**XP_013848978.1 perilipin-2 isoform X3 in Sus scrofa**

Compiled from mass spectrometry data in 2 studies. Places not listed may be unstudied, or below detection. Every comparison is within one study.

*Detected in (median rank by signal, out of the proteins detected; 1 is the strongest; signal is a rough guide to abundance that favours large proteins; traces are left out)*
- skeletal muscle (thigh): #320 of 1700 (1 study)
- skeletal muscle (upper arm): #340 of 1600 (1 study)

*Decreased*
- DMD exon 52 deletion vs wild type, younger than 1 week, in skeletal muscle of domestic pigs: 7.9× (n=4)